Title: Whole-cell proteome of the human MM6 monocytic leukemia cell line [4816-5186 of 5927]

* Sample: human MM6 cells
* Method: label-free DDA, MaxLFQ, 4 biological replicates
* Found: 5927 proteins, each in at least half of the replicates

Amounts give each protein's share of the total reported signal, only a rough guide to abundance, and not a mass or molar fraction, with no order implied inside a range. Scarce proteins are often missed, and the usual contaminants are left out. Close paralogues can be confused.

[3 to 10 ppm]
* Mth938 domain-containing protein (AAMDC)
* 4-aminobutyrate aminotransferase, mitochondrial (ABAT)
* ATP-binding cassette sub-family D member 1 (ABCD1)
* Tyrosine-protein kinase ABL1 (ABL1)
* Acyl-CoA-binding domain-containing protein 5 (ACBD5)
* Actin-related protein 5 (ACTR5)
* Adenylate cyclase type 9 (ADCY9)
* Afadin (AFDN)
* Protein argonaute-1 (AGO1)
* Protein argonaute-3 (AGO3)
* Ferroptosis suppressor protein 1 (AIFM2)
* Proline-rich AKT1 substrate 1 (AKT1S1)
* Aldehyde dehydrogenase family 3 member B1 (ALDH3B1)
* Dol-P-Man:Man(5)GlcNAc(2)-PP-Dol alpha-1,3-mannosyltransferase (ALG3)
* Dolichyl pyrophosphate Man9GlcNAc2 alpha-1,3-glucosyltransferase (ALG6)
* E3 ubiquitin-protein ligase AMFR (AMFR)
* Ankyrin repeat domain-containing protein 13A (ANKRD13A)
* AP-1 complex subunit gamma-like 2 (AP1G2)
* AP-5 complex subunit beta-1 (AP5B1)
* AP-5 complex subunit zeta-1 (AP5Z1)
* Apoptotic protease-activating factor 1 (APAF1)
* Methylthioribulose-1-phosphate dehydratase (APIP)
* ADP-ribosylation factor GTPase-activating protein 3 (ARFGAP3)
* Rho guanine nucleotide exchange factor 10 (ARHGEF10)
* E3 ubiquitin-protein ligase ARIH2 (ARIH2)
* ARL14 effector protein (ARL14EP)
* ADP-ribosylation factor-like protein 6-interacting protein 6 (ARL6IP6)
* Armadillo-like helical domain-containing protein 3 (ARMH3)
* Ankyrin repeat and SOCS box protein 6 (ASB6)
* Cyclic AMP-dependent transcription factor ATF-2 (ATF2)
* Cyclic AMP-dependent transcription factor ATF-6 beta (ATF6B)
* Cyclic AMP-dependent transcription factor ATF-7 (ATF7)
* Autophagy-related protein 2 homolog A (ATG2A)
* Autophagy-related protein 9A (ATG9A)
* Phospholipid-transporting ATPase IH (ATP11A)
* ATP synthase mitochondrial F1 complex assembly factor 1 (ATPAF1)
* Ataxin-3 (ATXN3)
* Beta-1,3-galactosyltransferase 6 (B3GALT6)
* Beta-1,3-glucosyltransferase (B3GLCT)
* N-acetyllactosaminide beta-1,3-N-acetylglucosaminyltransferase 2 (B3GNT2)
* Beta-1,4-galactosyltransferase 1 (B4GALT1)
* Beta-1,4-galactosyltransferase 3 (B4GALT3)
* Protein BANP (BANP)
* Ubiquitin carboxyl-terminal hydrolase BAP1 (BAP1)
* Bromodomain adjacent to zinc finger domain protein 2B (BAZ2B)
* Apoptosis regulator Bcl-2 (BCL2)
* B-cell CLL/lymphoma 7 protein family member B (BCL7B)
* BCL-6 corepressor (BCOR)
* BET1 homolog (BET1)
* BET1-like protein (BET1L)
* Biogenesis of lysosome-related organelles complex 1 subunit 1 (BLOC1S1)
* BolA-like protein 1 (BOLA1)
* Serine/threonine-protein kinase B-raf (BRAF)
* Bromodomain-containing protein 1 (BRD1)
* Transcription factor IIIB 90 kDa subunit (BRF1)
* BSD domain-containing protein 1 (BSDC1)
* Protein Njmu-R1 (C17orf75)
* Uncharacterized protein C1orf122 (C1orf122)
* UPF0690 protein C1orf52 (C1orf52)
* Ashwin (C2orf49)
* UPF0669 protein C6orf120 (C6orf120)
* Caspase activity and apoptosis inhibitor 1 (CAAP1)
* Calpain-12 (CAPN12)
* Peripheral plasma membrane protein CASK (CASK)
* Caveolae-associated protein 1 (CAVIN1)
* Coiled-coil domain-containing protein 91 (CCDC91)
* Cyclin-D1-binding protein 1 (CCNDBP1)
* Cyclin-L2 (CCNL2)
* CD2-associated protein (CD2AP)
* Anaphase-promoting complex subunit CDC26 (CDC26)
* Hsp90 co-chaperone Cdc37-like 1 (CDC37L1)
* Cell division control protein 45 homolog (CDC45)
* Cell division cycle-associated protein 2 (CDCA2)
* Cadherin-13 (CDH13)
* CCAAT/enhancer-binding protein delta (CEBPD)
* Centrosomal protein of 128 kDa (CEP128)
* Centrosomal protein of 135 kDa (CEP135)
* Glutathione-specific gamma-glutamylcyclotransferase 2 (CHAC2)
* Chondroitin sulfate synthase 1 (CHSY1)
* Chromosome transmission fidelity protein 18 homolog (CHTF18)
* Corepressor interacting with RBPJ 1 (CIR1)
* CLK4-associating serine/arginine rich protein (CLASRP)
* Battenin (CLN3)
* UMP-CMP kinase 2, mitochondrial (CMPK2)
* Conserved oligomeric Golgi complex subunit 3 (COG3)
* COMM domain-containing protein 3 (COMMD3)
* Ubiquinone biosynthesis O-methyltransferase, mitochondrial (COQ3)
* Cytochrome c oxidase subunit 8A, mitochondrial (COX8A)
* Cystathionine gamma-lyase (CTH)
* Alpha-catulin (CTNNAL1)
* Cytoplasmic tRNA 2-thiolation protein 1 (CTU1)
* Cytohesin-1 (CYTH1)
* Death-associated protein kinase 3 (DAPK3)
* Dephospho-CoA kinase domain-containing protein (DCAKD)
* DENN domain-containing protein 1A (DENND1A)
* DENN domain-containing protein 1C (DENND1C)
* Dehydrogenase/reductase SDR family member 4 (DHRS4)
* Putative ATP-dependent RNA helicase DHX57 (DHX57)
* DIS3-like exonuclease 1 (DIS3L)
* DnaJ homolog subfamily C member 21 (DNAJC21)
* Protein DOP1A (DOP1A)
* 2-(3-amino-3-carboxypropyl)histidine synthase subunit 2 (DPH2)
* Dipeptidyl peptidase 8 (DPP8)
* Dystonin (DST)
* Dynein light chain Tctex-type 1 (DYNLT1)
* Nondiscriminating glutamyl-tRNA synthetase EARS2, mitochondrial (EARS2)
* Eukaryotic translation initiation factor 4E transporter (EIF4ENIF1)
* ELMO domain-containing protein 2 (ELMOD2)
* Mitochondrial enolase superfamily member 1 (ENOSF1)
* Epidermal growth factor receptor kinase substrate 8 (EPS8)
* DNA excision repair protein ERCC-1 (ERCC1)
* Exostosin-like 2 (EXTL2)
* Protein FAM118B (FAM118B)
* Protein FAM3A (FAM3A)
* Phenylalanine--tRNA ligase, mitochondrial (FARS2)
* Probable fibrosin-1 (FBRS)
* F-box/LRR-repeat protein 12 (FBXL12)
* F-box/LRR-repeat protein 18 (FBXL18)
* F-box only protein 4 (FBXO4)
* F-box only protein 6 (FBXO6)
* F-box only protein 7 (FBXO7)
* F-box only protein 9 (FBXO9)
* Four and a half LIM domains protein 1 (FHL1)
* Fos-related antigen 2 (FOSL2)
* 40S small subunit processome assembly factor 1 (FSAF1)
* FXYD domain-containing ion transport regulator 5 (FXYD5)
* N-acetylgalactosamine-6-sulfatase (GALNS)
* GRIP and coiled-coil domain-containing protein 1 (GCC1)
* Glycerophosphodiester phosphodiesterase 1 (GDE1)
* FAD-linked sulfhydryl oxidase ALR (GFER)
* DNA replication complex GINS protein PSF2 (GINS2)
* Guanine nucleotide-binding protein subunit beta-like protein 1 (GNB1L)
* Glucosamine 6-phosphate N-acetyltransferase (GNPNAT1)
* Glycerophosphocholine phosphodiesterase GPCPD1 (GPCPD1)
* Protein GPR107 (GPR107)
* Protein GPR108 (GPR108)
* Glutathione S-transferase C-terminal domain-containing protein (GSTCD)
* Maleylacetoacetate isomerase (GSTZ1)
* General transcription factor IIH subunit 4 (GTF2H4)
* GTP-binding protein 8 (GTPBP8)
* HAUS augmin-like complex subunit 5 (HAUS5)
* HAUS augmin-like complex subunit 8 (HAUS8)
* Histone deacetylase 7 (HDAC7)
* Hypoxia-inducible factor 1-alpha inhibitor (HIF1AN)
* HIG1 domain family member 1A, mitochondrial (HIGD1A)
* Protein HIRA (HIRA)
* Sarcoplasmic reticulum histidine-rich calcium-binding protein (HRC)
* Hematopoietic SH2 domain-containing protein (HSH2D)
* Putative heat shock protein HSP 90-alpha A4 (HSP90AA4P)
* Heat shock-related 70 kDa protein 2 (HSPA2)
* Checkpoint protein HUS1 (HUS1)
* Protein-S-isoprenylcysteine O-methyltransferase (ICMT)
* Interferon-related developmental regulator 2 (IFRD2)
* Intraflagellar transport protein 122 homolog (IFT122)
* Insulin-like growth factor-binding protein 2 (IGFBP2)
* Inositol polyphosphate-5-phosphatase A (INPP5A)
* Interleukin-1 receptor-associated kinase 1 (IRAK1)
* Interferon regulatory factor 2 (IRF2)
* Iron-sulfur cluster assembly 2 homolog, mitochondrial (ISCA2)
* Protein Jumonji (JARID2)
* Kelch repeat and BTB domain-containing protein 11 (KBTBD11)
* BTB/POZ domain-containing protein KCTD12 (KCTD12)
* Lysine-specific histone demethylase 2 (KDM1B)
* Lysine-specific demethylase 3A (KDM3A)
* Lysine-specific demethylase 4A (KDM4A)
* Dyslexia-associated protein KIAA0319-like protein (KIAA0319L)
* Kinesin-like protein KIF21A (KIF21A)
* DNA/RNA-binding protein KIN17 (KIN)
* Kelch domain-containing protein 4 (KLHDC4)
* Kelch-like protein 7 (KLHL7)
* Histone-lysine N-methyltransferase 2B (KMT2B)
* Small kinetochore-associated protein (KNSTRN)
* Dolichyl-diphosphooligosaccharide--protein glycosyltransferase subunit KCP2 (KRTCAP2)
* Trans-3-hydroxy-L-proline dehydratase (L3HYPDH)
* Lethal(3)malignant brain tumor-like protein 3 (L3MBTL3)
* Ragulator complex protein LAMTOR4 (LAMTOR4)
* Serine/threonine-protein kinase LATS1 (LATS1)
* Leukocyte receptor cluster member 1 (LENG1)
* Macoilin (MACO1)
* Endoplasmic reticulum mannosyl-oligosaccharide 1,2-alpha-mannosidase (MAN1B1)
* Dual specificity mitogen-activated protein kinase kinase 6 (MAP2K6)
* Mitogen-activated protein kinase kinase kinase kinase 5 (MAP4K5)
* Mitogen-activated protein kinase 8 (MAPK8/MAPK10)
* MAU2 chromatid cohesion factor homolog (MAU2)
* Methylmalonyl-CoA epimerase, mitochondrial (MCEE)
* MAPK regulated corepressor interacting protein 2 (MCRIP2)
* Male-enhanced antigen 1 (MEA1)
* Mediator of RNA polymerase II transcription subunit 6 (MED6)
* Mitochondrial genome maintenance exonuclease 1 (MGME1)
* Multimerin-1 (MMRN1)
* Protein MMS22-like (MMS22L)
* MOB kinase activator 3A (MOB3A)
* rRNA methyltransferase 1, mitochondrial (MRM1)
* Large ribosomal subunit protein bL35m (MRPL35)
* Myocardin-related transcription factor A (MRTFA)
* Mitochondrial fission regulator 1-like (MTFR1L)
* 5-taurinomethyluridine-[tRNA] synthase subunit MTO1, mitochondrial (MTO1)
* Myosin-7B (MYH7B)
* Mitotic-spindle organizing protein 2A (MZT2A)
* N-alpha-acetyltransferase 16, NatA auxiliary subunit (NAA16)
* N-alpha-acetyltransferase 30 (NAA30)
* N-alpha-acetyltransferase 38, NatC auxiliary subunit (NAA38)
* Arylamine N-acetyltransferase 1 (NAT1)
* Neurocalcin-delta (NCALD)
* Protein NCBP2AS2 (NCBP2AS2)
* Cytoplasmic protein NCK2 (NCK2)
* NADH dehydrogenase [ubiquinone] 1 alpha subcomplex subunit 11 (NDUFA11)
* NADH dehydrogenase [ubiquinone] 1 subunit C1, mitochondrial (NDUFC1)
* Serine/threonine-protein kinase Nek6 (NEK6)
* NF-kappa-B inhibitor alpha (NFKBIA)
* Nischarin (NISCH)
* NF-kappa-B inhibitor-interacting Ras-like protein 2 (NKIRAS2)
* NLR family CARD domain-containing protein 3 (NLRC3)
* Nucleoside diphosphate kinase 3 (NME3)
* Nicotinamide/nicotinic acid mononucleotide adenylyltransferase 1 (NMNAT1)
* GATOR1 complex protein NPRL2 (NPRL2)
* Nuclear receptor 2C2-associated protein (NR2C2AP)
* GTPase NRas (NRAS)
* Kinetochore-associated protein NSL1 homolog (NSL1)
* Protein FAN (NSMAF)
* Non-structural maintenance of chromosomes element 4 homolog A (NSMCE4A)
* 5'-nucleotidase (NT5E)
* Nucleoporin NUP42 (NUP42)
* 3-oxoacyl-[acyl-carrier-protein] synthase, mitochondrial (OXSM)
* Phosphofurin acidic cluster sorting protein 1 (PACS1)
* Poly(A) polymerase gamma (PAPOLG)
* cGMP-inhibited 3',5'-cyclic phosphodiesterase 3B (PDE3B)
* Retinal rod rhodopsin-sensitive cGMP 3',5'-cyclic phosphodiesterase subunit delta (PDE6D)
* Chronophin (PDXP)
* CDP-diacylglycerol--glycerol-3-phosphate 3-phosphatidyltransferase, mitochondrial (PGS1)
* Progesterone-induced-blocking factor 1 (PIBF1)
* Phosphatidylinositol 5-phosphate 4-kinase type-2 beta (PIP4K2B)
* Phosphatidylinositol 5-phosphate 4-kinase type-2 gamma (PIP4K2C)
* Homeobox protein PKNOX1 (PKNOX1)
* Phospholipid phosphatase-related protein type 3 (PLPPR3)
* PMS1 protein homolog 1 (PMS1)
* Patatin-like phospholipase domain-containing protein 2 (PNPLA2)
* Pogo transposable element with KRAB domain (POGK)
* DNA-directed RNA polymerases I, II, and III subunit RPABC5 (POLR2L)
* DNA-directed RNA polymerase III subunit RPC6 (POLR3F)
* Nuclear envelope pore membrane protein POM 121C (POM121C)
* Protein O-mannose kinase (POMK)
* Ribonuclease P protein subunit p29 (POP4)
* Protein phosphatase 1 regulatory subunit 12C (PPP1R12C)
* Prolactin (PRL)
* Pre-mRNA-splicing factor 18 (PRPF18)
* Proline-rich protein 12 (PRR12)
* Protein PRRC2B (PRRC2B)
* Serine protease 57 (PRSS57)
* Exopolyphosphatase PRUNE1 (PRUNE1)
* tRNA pseudouridine(38/39) synthase (PUS3)
* Pseudouridylate synthase PUS7L (PUS7L)
* Ras-related protein Rab-13 (RAB13)
* Ras-related protein Rab-31 (RAB31)
* Ras-related C3 botulinum toxin substrate 3 (RAC3)
* DNA repair protein RAD51 homolog 1 (RAD51)
* Ran-binding protein 10 (RANBP10)
* Ras-related protein Rap-1A (RAP1A)
* RB1-inducible coiled-coil protein 1 (RB1CC1)
* Retinoblastoma-like protein 1 (RBL1)
* RNA-binding protein 45 (RBM45)
* RNA-binding protein 4B (RBM4B)
* RNA-binding motif protein, X-linked 2 (RBMX2)
* Regulator of G-protein signaling 14 (RGS14)
* Serine/threonine-protein kinase RIO2 (RIOK2)
* Serine/threonine-protein kinase RIO3 (RIOK3)
* Ribonuclease H1 (RNASEH1)
* E3 ubiquitin-protein ligase RNF6 (RNF6)
* Retinitis pigmentosa 9 protein (RP9)
* Putative RNA polymerase II subunit B1 CTD phosphatase RPAP2 (RPAP2)
* Ribosomal protein S6 kinase alpha-4 (RPS6KA4)
* Ribonucleoside-diphosphate reductase subunit M2 B (RRM2B)
* NAD(P)H oxidoreductase RTN4IP1, mitochondrial (RTN4IP1)
* Protein RUFY3 (RUFY3)
* RING1 and YY1-binding protein (RYBP)
* SAC3 domain-containing protein 1 (SAC3D1)
* Spindle assembly abnormal protein 6 homolog (SASS6)
* Succinate dehydrogenase assembly factor 2, mitochondrial (SDHAF2)
* Epimerase family protein SDR39U1 (SDR39U1)
* Serine dehydratase-like (SDSL)
* Selenoprotein K (SELENOK)
* Thioredoxin reductase-like selenoprotein T (SELENOT)
* Semaphorin-4D (SEMA4D)
* Sentrin-specific protease 1 (SENP1)
* Sentrin-specific protease 3 (SENP3)
* Sestrin-1 (SESN1)
* SAGA-associated factor 29 (SGF29)
* Sphingosine-1-phosphate lyase 1 (SGPL1)
* Suppressor of IKBKE 1 (SIKE1)
* Src kinase-associated phosphoprotein 2 (SKAP2)
* Solute carrier family 12 member 2 (SLC12A2)
* Solute carrier family 35 member F2 (SLC35F2)
* Solute carrier family 35 member F6 (SLC35F6)
* Zinc transporter ZIP9 (SLC39A9)
* Large neutral amino acids transporter small subunit 3 (SLC43A1)
* Solute carrier family 66 member 2 (SLC66A2)
* Essential MCU regulator, mitochondrial (SMDT1)
* U4/U6.U5 small nuclear ribonucleoprotein 27 kDa protein (SNRNP27)
* Sorting nexin-15 (SNX15)
* Sorting nexin-18 (SNX18)
* Sorting nexin-8 (SNX8)
* Protein Spindly (SPDL1)
* AMSH-like protease (STAMBPL1)
* STARD3 N-terminal-like protein (STARD3NL)
* Metalloreductase STEAP3 (STEAP3)
* STING ER exit protein (STEEP1)
* Syntaxin-10 (STX10)
* Syntaxin-binding protein 4 (STXBP4)
* STAGA complex 65 subunit gamma (SUPT7L)
* Surfeit locus protein 2 (SURF2)
* Synaptojanin-2-binding protein (SYNJ2BP)
* Transcriptional adapter 3 (TADA3)
* TAF5-like RNA polymerase II p300/CBP-associated factor-associated factor 65 kDa subunit 5L (TAF5L)
* Transcription initiation factor TFIID subunit 7 (TAF7)
* Serine/threonine-protein kinase TAO1 (TAOK1)
* TBC1 domain family member 1 (TBC1D1)
* Transcription elongation factor A protein-like 3 (TCEAL3/TCEAL5/TCEAL6)
* Transcription factor 12 (TCF12)
* Terminal nucleotidyltransferase 5A (TENT5A)
* Transcription factor AP-4 (TFAP4)
* Metalloproteinase inhibitor 1 (TIMP1)
* TIMELESS-interacting protein (TIPIN)
* Tight junction-associated protein 1 (TJAP1)
* Transducin-like enhancer protein 4 (TLE4)
* TLE family member 5 (TLE5)
* Transmembrane protein 106B (TMEM106B)
* Transmembrane protein 11, mitochondrial (TMEM11)
* Transmembrane protein 128 (TMEM128)
* Transmembrane protein 179B (TMEM179B)
* Membralin (TMEM259)
* Proton-transporting V-type ATPase complex assembly regulator TMEM9 (TMEM9)
* Transmembrane protein with metallophosphoesterase domain (TMPPE)
* Mitochondrial import receptor subunit TOM40B (TOMM40L)
* Mitochondrial import receptor subunit TOM6 homolog (TOMM6)
* DNA topoisomerase 3-alpha (TOP3A)
* Quinone oxidoreductase PIG3 (TP53I3)
* Tropomyosin alpha-1 chain (TPM1)
* Trafficking protein particle complex subunit 1 (TRAPPC1)
* E3 ubiquitin-protein ligase TRIM11 (TRIM11)
* tRNA-splicing endonuclease subunit Sen2 (TSEN2)
* tRNA-splicing endonuclease subunit Sen54 (TSEN54)
* Tetratricopeptide repeat protein 13 (TTC13)
* Twinfilin-1 (TWF1)
* tRNA wybutosine-synthesizing protein 3 homolog (TYW3)
* Ubiquitin-associated protein 1 (UBAP1)
* BRCA1-A complex subunit RAP80 (UIMC1)
* Ubiquinol-cytochrome c reductase complex assembly factor 6 (UQCC6)
* Protein UXT (UXT)
* Transcription cofactor vestigial-like protein 4 (VGLL4)
* Very low-density lipoprotein receptor (VLDLR)
* Vacuolar ATPase assembly protein VMA12 (VMA12)
* Vesicle transport through interaction with t-SNAREs homolog 1A (VTI1A)
* WD repeat-containing protein 37 (WDR37)
* WD repeat-containing protein 41 (WDR41)
* WD repeat-containing protein 62 (WDR62)
* Integrator complex assembly factor WDR73 (WDR73)
* WD repeat-containing protein 89 (WDR89)
* Protein YIPF6 (YIPF6)
* YY1-associated protein 1 (YY1AP1)
* Zinc finger and BTB domain-containing protein 11 (ZBTB11)
* Transcriptional regulator Kaiso (ZBTB33)
* Protein archease (ZBTB8OS)
* Zinc finger CCCH domain-containing protein 7B (ZC3H7B)
* Palmitoyltransferase ZDHHC13 (ZDHHC13)
* Zinc finger FYVE domain-containing protein 16 (ZFYVE16)
* Abscission/NoCut checkpoint regulator (ZFYVE19)
* Zinc fingers and homeoboxes protein 1 (ZHX1)
* Zinc finger protein 346 (ZNF346)
* Zinc finger protein 609 (ZNF609)
* Zinc finger protein 687 (ZNF687)
* NFX1-type zinc finger-containing protein 1 (ZNFX1)